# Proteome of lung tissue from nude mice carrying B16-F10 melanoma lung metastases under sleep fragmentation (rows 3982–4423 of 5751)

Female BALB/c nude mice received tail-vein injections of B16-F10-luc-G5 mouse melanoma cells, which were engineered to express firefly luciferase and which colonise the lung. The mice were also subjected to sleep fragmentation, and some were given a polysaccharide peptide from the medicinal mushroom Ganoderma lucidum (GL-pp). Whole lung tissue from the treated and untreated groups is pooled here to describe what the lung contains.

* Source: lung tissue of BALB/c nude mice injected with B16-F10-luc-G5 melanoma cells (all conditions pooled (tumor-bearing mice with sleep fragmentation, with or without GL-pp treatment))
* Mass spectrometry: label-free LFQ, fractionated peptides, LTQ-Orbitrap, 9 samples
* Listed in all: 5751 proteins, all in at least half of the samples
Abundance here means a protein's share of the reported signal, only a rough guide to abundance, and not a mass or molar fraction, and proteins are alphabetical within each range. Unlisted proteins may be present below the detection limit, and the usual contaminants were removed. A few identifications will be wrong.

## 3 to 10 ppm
gene_name	protein_name
5730455P16Rik	Protein Njmu-R1
Aar2	Protein AAR2 homolog
Abat	4-aminobutyrate aminotransferase, mitochondrial
Abcf3	ATP-binding cassette sub-family F member 3
Abi3bp	ABI family member 3 binding protein
Acot1	Acyl-coenzyme A thioesterase 1
Acox3	Peroxisomal acyl-coenzyme A oxidase 3
Acsf3	Malonate--CoA ligase ACSF3, mitochondrial
Acy3	N-acyl-aromatic-L-amino acid amidohydrolase (carboxylate-forming)
Acyp2	Acylphosphatase-2
Aftph	Aftiphilin
Agfg2	Arf-GAP domain and FG repeat-containing protein 2
Agpat2	1-acyl-sn-glycerol-3-phosphate acyltransferase beta
Ahsp	Alpha-hemoglobin-stabilizing protein
Ak4	Adenylate kinase 4, mitochondrial
Akr1e2	1,5-anhydro-D-fructose reductase
Aktip	AKT-interacting protein
Alg10b	Dol-P-Glc:Glc(2)Man(9)GlcNAc(2)-PP-Dol alpha-1,2-glucosyltransferase
Alox5	Polyunsaturated fatty acid 5-lipoxygenase
Angptl2	Angiopoietin-related protein 2
Ank2	Ankyrin-2
Ankle2	Ankyrin repeat and LEM domain-containing protein 2
Ankrd17	Ankyrin repeat domain-containing protein 17
Antxr2	Anthrax toxin receptor 2
Anxa9	Annexin A9
Ap5z1	AP-5 complex subunit zeta-1
Aplp2	Amyloid beta precursor like protein 2
Arap2	Arf-GAP with Rho-GAP domain, ANK repeat and PH domain-containing protein 2
Arfip2	Arfaptin-2
Arhgap29	Rho GTPase-activating protein 29
Arhgap44	Rho GTPase-activating protein 44
Arhgap6	Rho GTPase-activating protein 6
Arhgap9	Rho GTPase activating protein 9
Arhgef10	Rho guanine nucleotide exchange factor 10
Arhgef11	Rho guanine nucleotide exchange factor 11
Arih2	E3 ubiquitin-protein ligase ARIH2
Arl2bp	ADP-ribosylation factor-like protein 2-binding protein
Atg3	Ubiquitin-like-conjugating enzyme ATG3
Atg5	Autophagy protein 5
Atg9a	Autophagy-related protein 9A
Atp11c	Phospholipid-transporting ATPase 11C
Atp5me	ATP synthase F(0) complex subunit e, mitochondrial
Atxn7l3b	Ataxin-7-like protein 3B
B4galnt1	Beta-1,4 N-acetylgalactosaminyltransferase 1
Banf1	Barrier-to-autointegration factor
Bcas3	BCAS3 microtubule associated cell migration factor
Bltp3b	Bridge-like lipid transfer protein family member 3B
Bmp2k	BMP-2-inducible protein kinase
Bms1	BMS1 homolog, ribosome assembly protein (Yeast)
Bnip1	Vesicle transport protein SEC20
Bptf	Bromodomain PHD finger transcription factor
Btk	Tyrosine-protein kinase BTK
C8b	Complement component C8 beta chain
Cc2d1a	Coiled-coil and C2 domain-containing protein 1A
Ccdc25	Coiled-coil domain-containing protein 25
Ccny	Cyclin-Y
Cd2bp2	CD2 antigen cytoplasmic tail-binding protein 2
Cdc23	Cell division cycle protein 23 homolog
Cdc27	Cell division cycle protein 27 homolog
Cdipt	CDP-diacylglycerol--inositol 3-phosphatidyltransferase
Cdk11b	Cyclin-dependent kinase 11B
Cdk14	Cyclin-dependent kinase 14
Cetn2	Centrin-2
Cgnl1	Cingulin-like protein 1
Chkb	Choline/ethanolamine kinase
Ciao3	Cytosolic iron-sulfur assembly component 3
Cirbp	Cold-inducible RNA-binding protein
Clpx	ATP-dependent clpX-like chaperone, mitochondrial
Cmc1	COX assembly mitochondrial protein homolog
Cmss1	Protein CMSS1
Cnot10	CCR4-NOT transcription complex subunit 10
Cnot11	CCR4-NOT transcription complex subunit 11
Cog8	Conserved oligomeric Golgi complex subunit 8
Col1a2	Collagen alpha-2(I) chain
Colec12	Collectin-12
Commd2	COMM domain-containing protein 2
Cpne2	Copine-2
Cpsf7	Cleavage and polyadenylation specificity factor subunit 7
Csf1r	Macrophage colony-stimulating factor 1 receptor
Ctbs	Di-N-acetylchitobiase
Ctc1	CST complex subunit CTC1
Ctnnbl1	Beta-catenin-like protein 1
Cul7	Cullin-7
Cyb5r1	NADH-cytochrome b5 reductase 1
Cyth1	Cytohesin-1
Dbr1	Lariat debranching enzyme
Dcaf11	DDB1- and CUL4-associated factor 11
Dctn5	Dynactin subunit 5
Ddx24	ATP-dependent RNA helicase DDX24
Ddx54	ATP-dependent RNA helicase DDX54
Dennd2b	DENN domain-containing protein 2B
Dennd5b	DENN domain-containing protein 5B
Derl1	Derlin-1
Dgkh	Diacylglycerol kinase eta
Dhdh	Trans-1,2-dihydrobenzene-1,2-diol dehydrogenase
Dhrs13	Dehydrogenase/reductase SDR family member 13
Dhx37	DEAH (Asp-Glu-Ala-His) box polypeptide 37
Dhx58	ATP-dependent RNA helicase DHX58
Diablo	Diablo IAP-binding mitochondrial protein
Dimt1	Dimethyladenosine transferase
Dip2a	Disco-interacting protein 2 homolog A
Dlg3	Disks large homolog 3
Dnah5	Dynein axonemal heavy chain 5
Dnaja4	DnaJ homolog subfamily A member 4
Dnajb6	DnaJ homolog subfamily B member 6
Dnajc9	DnaJ homolog subfamily C member 9
Dnm1	Dynamin-1
Dock11	Dedicator of cytokinesis protein 11
Dock5	Dedicator of cytokinesis protein 5
Dynlt3	Dynein light chain Tctex-type 3
Ebna1bp2	Probable rRNA-processing protein EBP2
Ednrb	Endothelin receptor type B
Eef1e1	Eukaryotic translation elongation factor 1 epsilon-1
Egflam	Pikachurin
Eif4ebp2	Eukaryotic translation initiation factor 4E-binding protein 2
Elapor1	Endosome/lysosome-associated apoptosis and autophagy regulator 1
Enah	Protein enabled homolog
Entpd5	Ectonucleoside triphosphate diphosphohydrolase 5
Eny2	Transcription and mRNA export factor ENY2
Ep400	E1A-binding protein p400
Epb41l1	Band 4.1-like protein 1
Epc1	Enhancer of polycomb homolog 1
Ergic2	Endoplasmic reticulum-Golgi intermediate compartment protein 2
Ergic3	Endoplasmic reticulum-Golgi intermediate compartment protein 3
Erlin1	Erlin-1
Ermp1	Endoplasmic reticulum metallopeptidase 1
Exoc6	Exocyst complex component 6
Exosc5	Exosome complex component RRP46
Exosc7	Exosome complex exonuclease RRP42
F8a1	40-kDa huntingtin-associated protein
Faah	Fatty-acid amide hydrolase 1
Fabp1	Fatty acid-binding protein, liver
Fam234a	Protein FAM234A
Fam76b	Protein FAM76B
Fancd2	Fanconi anemia group D2 protein homolog
Fas	Tumor necrosis factor receptor superfamily member 6
Fbh1	F-box DNA helicase 1
Fbxo7	F-box only protein 7
Fcsk	L-fucose kinase
Filip1l	Filamin A-interacting protein 1-like
Fkbp10	Peptidyl-prolyl cis-trans isomerase FKBP10
Fkbp11	Peptidyl-prolyl cis-trans isomerase FKBP11
Fkbp7	Peptidyl-prolyl cis-trans isomerase FKBP7
Flrt3	Leucine-rich repeat transmembrane protein FLRT3
Foxk1	Forkhead box protein K1
Frmd8	FERM domain-containing protein 8
G6pc3	Glucose-6-phosphatase 3
Galc	Galactocerebrosidase
Gale	UDP-glucose 4-epimerase
Gamt	Guanidinoacetate N-methyltransferase
Garre1	Granule associated Rac and RHOG effector 1
Gfm2	Ribosome-releasing factor 2, mitochondrial
Gfra2	GDNF family receptor alpha-2
Ggh	Gamma-glutamyl hydrolase
Ggps1	Geranylgeranyl pyrophosphate synthase
Gng10	Guanine nucleotide-binding protein G(I)/G(S)/G(O) subunit gamma-10
Gnpat	Dihydroxyacetone phosphate acyltransferase
Golim4	Golgi integral membrane protein 4
Gp1ba	Platelet glycoprotein Ib alpha chain
Gpc4	Glypican-4
Gpkow	G-patch domain and KOW motifs-containing protein
Gtf2h2	General transcription factor IIH subunit 2
Gtf3c2	General transcription factor 3C polypeptide 2
Guf1	Translation factor Guf1, mitochondrial
H1f10	H1 histone family, member X
H2-DMb1	Class II histocompatibility antigen, M beta 1 chain
H2-Ea	H-2 class II histocompatibility antigen, E-K alpha chain
H2az2/H2az1	Histone H2A.V
Hapln1	Hyaluronan and proteoglycan link protein 1
Hdac3	Histone deacetylase 3
Helb	DNA helicase B
Helz	Probable helicase with zinc finger domain
Hint3	Adenosine 5'-monophosphoramidase HINT3
Hmga1	High mobility group protein HMG-I/HMG-Y
Hnmt	Histamine N-methyltransferase
Iah1	Isoamyl acetate-hydrolyzing esterase 1 homolog
Ifih1	Interferon-induced helicase C domain-containing protein 1
Ifnar2	Interferon alpha/beta receptor 2
Igf2bp2	Insulin-like growth factor 2 mRNA-binding protein 2
Igfbp4	Insulin-like growth factor-binding protein 4
Ilkap	Integrin-linked kinase-associated serine/threonine phosphatase 2C
Ints10	Integrator complex subunit 10
Ints2	Integrator complex subunit 2
Ints8	Integrator complex subunit 8
Ipo13	Importin-13
Irak4	Interleukin-1 receptor-associated kinase 4
Irf2bp1	Interferon regulatory factor 2-binding protein 1
Irgq	Immunity-related GTPase family Q protein
Isoc2a	Isochorismatase domain-containing protein 2A
Itgax	Integrin alpha-X
Itpr3	Inositol 1,4,5-trisphosphate-gated calcium channel ITPR3
Kcmf1	E3 ubiquitin-protein ligase KCMF1
Kdm3b	Lysine-specific demethylase 3B
Kiaa2013	Uncharacterized protein KIAA2013
Kifap3	Kinesin-associated protein 3
Klc2	Kinesin light chain 2
Klc3	Kinesin light chain 3
Kntc1	Kinetochore-associated protein 1
Krr1	KRR1 small subunit processome component homolog
Lama2	Laminin subunit alpha-2
Lgalsl	Galectin-related protein
Lmf1	Lipase maturation factor 1
Lmtk2	Serine/threonine-protein kinase LMTK2
Lpin2	Phosphatidate phosphatase LPIN2
Lrp6	Low-density lipoprotein receptor-related protein 6
Lsm14b	Protein LSM14 homolog B
Lyplal1	Lysophospholipase-like protein 1
Lyve1	Lymphatic vessel endothelial hyaluronic acid receptor 1
Lzic	Protein LZIC
Maco1	Macoilin
Map3k4	Mitogen-activated protein kinase kinase kinase 4
Mast4/Mast2	Microtubule-associated serine/threonine-protein kinase 4
Mboat7	Membrane-bound acylglycerophosphatidylinositol O-acyltransferase MBOAT7
Mcfd2	Multiple coagulation factor deficiency protein 2 homolog
Mcur1	Mitochondrial calcium uniporter regulator 1
Med1	Mediator of RNA polymerase II transcription subunit 1
Mettl13	eEF1A lysine and N-terminal methyltransferase
Mettl3	N(6)-adenosine-methyltransferase catalytic subunit METTL3
Mical2	[F-actin]-monooxygenase MICAL2
Micu1	Calcium uptake protein 1, mitochondrial
Mkln1	Muskelin
Mllt1	Btk-PH-domain binding protein
Mpeg1	Macrophage-expressed gene 1 protein
Mrpl19	Large ribosomal subunit protein bL19m
Mrpl41	Large ribosomal subunit protein mL41
Mrpl47	Large ribosomal subunit protein uL29m
Mrpl9	Large ribosomal subunit protein bL9m
Mrps30	Large ribosomal subunit protein mL65
Mrps34	Small ribosomal subunit protein mS34
Mrps7	Small ribosomal subunit protein uS7m
Mrrf	Ribosome-recycling factor, mitochondrial
Msrb2	Methionine-R-sulfoxide reductase B2, mitochondrial
Mtif2	Translation initiation factor IF-2, mitochondrial
Mtmr9	Myotubularin-related protein 9
Mtr	Methionine synthase
Myo10	Unconventional myosin-X
Myom2	Myomesin 2
Napsa	Napsin-A
Nat2	Arylamine N-acetyltransferase 2
Nav1	Neuron navigator 1
Nckap5	NCK-associated protein 5
Ncor2	Nuclear receptor corepressor 2
Nectin2	Nectin-2
Nfib	Nuclear factor 1 B-type
Nfkbia	NF-kappa-B inhibitor alpha
Nhp2	H/ACA ribonucleoprotein complex subunit 2
Nkiras2	NF-kappa-B inhibitor-interacting Ras-like protein 2
Nle1	Notchless protein homolog 1
Nmd3	60S ribosomal export protein NMD3
Nme7	Nucleoside diphosphate kinase homolog 7
Noc2l	Nucleolar complex protein 2 homolog
Nop10	H/ACA ribonucleoprotein complex subunit 3
Npc1	NPC intracellular cholesterol transporter 1
Npm3	Nucleoplasmin-3
Nup188	Nucleoporin NUP188
Nup43	Nucleoporin Nup43
Oas2	2'-5'-oligoadenylate synthase 2
Ogdhl	2-oxoglutarate dehydrogenase-like, mitochondrial
Osbpl3	Oxysterol-binding protein-related protein 3
Osmr	Oncostatin-M-specific receptor subunit beta
Oxnad1	Oxidoreductase NAD-binding domain-containing protein 1
Parg	Poly(ADP-ribose) glycohydrolase
Parp12	Protein mono-ADP-ribosyltransferase PARP12
Patl1	Protein PAT1 homolog 1
Pcbd1	Pterin-4-alpha-carbinolamine dehydratase
Pcyt2	Ethanolamine-phosphate cytidylyltransferase
Pde11a	Dual 3',5'-cyclic-AMP and -GMP phosphodiesterase 11A
Pde4dip	Myomegalin
Pdgfra	Platelet-derived growth factor receptor alpha
Pdpr	Pyruvate dehydrogenase phosphatase regulatory subunit, mitochondrial
Pef1	Peflin
Pex3	Peroxisomal biogenesis factor 3
Pgghg	Protein-glucosylgalactosylhydroxylysine glucosidase
Pgm2l1	Glucose 1,6-bisphosphate synthase
Phc2	Polyhomeotic-like protein 2
Phf2	Lysine-specific demethylase PHF2
Pick1	
Pigk	GPI-anchor transamidase
Pigo	GPI ethanolamine phosphate transferase 3, catalytic subunit
Pigt	GPI-anchor transamidase component PIGT
Pik3cb	Phosphatidylinositol 4,5-bisphosphate 3-kinase catalytic subunit beta isoform
Pin4	Peptidyl-prolyl cis-trans isomerase NIMA-interacting 4
Pip4p1	Type 1 phosphatidylinositol 4,5-bisphosphate 4-phosphatase
Pip5k1a	Phosphatidylinositol 4-phosphate 5-kinase type-1 alpha
Pitpnm1	Membrane-associated phosphatidylinositol transfer protein 1
Pla2g4a	Cytosolic phospholipase A2
Plekha1	Pleckstrin homology domain-containing family A member 1
Plin1	Perilipin-1
Polr2i	DNA-directed RNA polymerase II subunit RPB9
Ppcs	Phosphopantothenate--cysteine ligase
Ppie	Peptidyl-prolyl cis-trans isomerase E
Ppp1r13b	Apoptosis-stimulating of p53 protein 1
Ppp1r8	Nuclear inhibitor of protein phosphatase 1
Ppp3cb	Serine/threonine-protein phosphatase 2B catalytic subunit beta isoform
Ppt2	Lysosomal thioesterase PPT2
Prim1	DNA primase small subunit
Prmt3	Protein arginine N-methyltransferase 3
Prpsap2	Phosphoribosyl pyrophosphate synthase-associated protein 2
Ptar1	Protein prenyltransferase alpha subunit repeat containing 1
Ptprb	Receptor-type tyrosine-protein phosphatase beta
Ptrhd1	Putative peptidyl-tRNA hydrolase PTRHD1
Pus7	Pseudouridylate synthase 7 homolog
Pwp1	Periodic tryptophan protein 1 homolog
Pyhin1	Pyrin and HIN domain-containing protein 1
Rab17	Ras-related protein Rab-17
Rab2b	Ras-related protein Rab-2B
Rab4b	Ras-related protein Rab-4B
Rab5b	Ras-related protein Rab-5B
Rabgef1	Rab5 GDP/GTP exchange factor
Rap2a	Ras-related protein Rap-2a
Rbm42	RNA-binding protein 42
Rbm6	RNA binding motif protein 6
Rdh13	Retinol dehydrogenase 13
Reck	Reversion-inducing cysteine-rich protein with Kazal motifs
Recql	ATP-dependent DNA helicase Q1
Retreg3	Reticulophagy regulator 3
Rexo4	RNA exonuclease 4
Rhag	Ammonium transporter Rh type A
Rhob	Rho-related GTP-binding protein RhoB
Ric8a	Chaperone Ric-8A
Rilpl1	RILP-like protein 1
Ring1	E3 ubiquitin-protein ligase RING1
Rmc1	Regulator of MON1-CCZ1 complex
Rmdn1	Regulator of microtubule dynamics protein 1
Rnaseh2b	Ribonuclease H2 subunit B
Rpp30	Ribonuclease P protein subunit p30
Rpp38	Ribonuclease P protein subunit p38
Rps6ka4	Ribosomal protein S6 kinase alpha-4
Rrs1	Ribosome biogenesis regulatory protein homolog
S100a1	Protein S100-A1
S100b	Protein S100-B
Saal1	Protein SAAL1
Scaf4	SR-related and CTD-associated factor 4
Scarf2	Scavenger receptor class F member 2
Sdhc	Succinate dehydrogenase cytochrome b560 subunit, mitochondrial
Sdr39u1	Epimerase family protein SDR39U1
Sec61g	Protein transport protein Sec61 subunit gamma
Serhl	Serine hydrolase-like protein
Sf3b4	Splicing factor 3B subunit 4
Sfxn2	Sideroflexin-2
Sh2d3c	SH2 domain-containing protein 3C
Siglec1	Sialoadhesin
Sipa1l1	Signal-induced proliferation-associated 1-like protein 1
Sipa1l3	Signal-induced proliferation-associated 1-like protein 3
Slc1a4	Neutral amino acid transporter A
Slc30a5	Proton-coupled zinc antiporter SLC30A5
Slc37a1	Glucose-6-phosphate exchanger SLC37A1
Slc39a4	Zinc transporter ZIP4
Slc43a1	Large neutral amino acids transporter small subunit 3
Slco4c1	Solute carrier organic anion transporter family member 4C1
Slu7	Pre-mRNA-splicing factor SLU7
Smad2	Mothers against decapentaplegic homolog 2
Smarca2	SWI/SNF-related matrix-associated actin-dependent regulator of chromatin subfamily A member 2
Smg1	Serine/threonine-protein kinase SMG1
Smg8	Nonsense-mediated mRNA decay factor SMG8
Smg9	Nonsense-mediated mRNA decay factor SMG9
Smyd5	Protein-lysine N-trimethyltransferase SMYD5
Snx17	Sorting nexin-17
Snx8	Sorting nexin-8
Sp110	Sp110 nuclear body protein
Srd5a3	Polyprenal reductase
Srsf11	Serine and arginine-rich splicing factor 11
Stab1	Stabilin-1
Stag1	Cohesin subunit SA-1
Stat5a	Signal transducer and activator of transcription 5A
Stk39	STE20/SPS1-related proline-alanine-rich protein kinase
Sts	Steryl-sulfatase
Stx11	Syntaxin-11
Stx17	Syntaxin-17
Stx6	Syntaxin-6
Syngr2	Synaptogyrin-2
Taco1	Translational activator of cytochrome c oxidase 1
Tacstd2	Tumor-associated calcium signal transducer 2
Taf4	TATA-box binding protein associated factor 4
Taok1	Serine/threonine-protein kinase TAO1
Tbc1d13	TBC1 domain family member 13
Tbc1d17	TBC1 domain family member 17
Tbc1d22a	TBC1 domain family member 22A
Tbcel	Tubulin-specific chaperone cofactor E-like protein
Tbck	TBC domain-containing protein kinase-like protein
Tbl3	Transducin beta-like protein 3
Tcaf2	TRPM8 channel-associated factor 2
Tdrd7	Tudor domain-containing protein 7
Tfeb	Transcription factor EB
Tgfbi	Transforming growth factor-beta-induced protein ig-h3
Tha1	L-threonine aldolase
Thoc2	THO complex subunit 2
Tmed3	Transmembrane emp24 domain-containing protein 3
Tmem120a	Transmembrane protein 120A
Tmem14c	Transmembrane protein 14C
Tmem160	Transmembrane protein 160
Tmem65	Transmembrane protein 65
Tnip1	TNFAIP3-interacting protein 1
Top2b	DNA topoisomerase 2-beta
Tp53bp2	Apoptosis-stimulating of p53 protein 2
Tpcn1	Two pore calcium channel protein 1
Tpk1	Thiamine pyrophosphokinase 1
Trappc5	Trafficking protein particle complex subunit 5
Trappc9	Trafficking protein particle complex subunit 9
Trim65	E3 ubiquitin-protein ligase TRIM65
Trmt10c	tRNA methyltransferase 10 homolog C
Tspan15	Tetraspanin-15
Ttc21b	Tetratricopeptide repeat protein 21B
Tti1	TELO2-interacting protein 1 homolog
Tubgcp2	Gamma-tubulin complex component 2
Tut4	Terminal uridylyltransferase 4
Ubac1	Ubiquitin-associated domain-containing protein 1
Ubac2	Ubiquitin-associated domain-containing protein 2
Ube2g1	Ubiquitin-conjugating enzyme E2 G1
Ube2j1	Ubiquitin-conjugating enzyme E2 J1
Ubl3	Ubiquitin-like protein 3
Ubr2	E3 ubiquitin-protein ligase UBR2
Uckl1	Uridine-cytidine kinase-like 1
Uqcc2	Ubiquinol-cytochrome c reductase complex assembly factor 2
Vav3	Guanine nucleotide exchange factor VAV3
Vmp1	Vacuole membrane protein 1
Vps26c	Vacuolar protein sorting-associated protein 26C
Vps37c	Vacuolar protein sorting-associated protein 37C
Vps50	Syndetin
Vps53	Vacuolar protein sorting-associated protein 53 homolog
Wdfy3	WD repeat and FYVE domain-containing protein 3
Wdr43	WD repeat-containing protein 43
Wdr45	WD repeat domain phosphoinositide-interacting protein 4
Wdr74	WD repeat-containing protein 74
Wfs1	Wolframin
Wipf3	WAS/WASL-interacting protein family member 3
Wiz	Protein Wiz
Xaf1	XIAP-associated factor 1
Xpc	DNA repair protein complementing XP-C cells homolog
Yars2	Tyrosine--tRNA ligase, mitochondrial
Zc2hc1a	Zinc finger C2HC domain-containing protein 1A
Zc3h7b	Zinc finger CCCH type containing 7B
Zcchc8	Zinc finger CCHC domain-containing protein 8
Zfhx4/Zfhx3	Zinc finger homeobox protein 4
Zfp868	Zinc finger protein 868
Zfyve16	Zinc finger FYVE domain-containing protein 16
Zmat2	Zinc finger matrin-type protein 2
Zmynd8	Zinc finger, MYND-type containing 8
Znf326	DBIRD complex subunit ZNF326
Znf598	E3 ubiquitin-protein ligase ZNF598
Znf830	Zinc finger protein 830
Zyg11b	Protein zyg-11 homolog B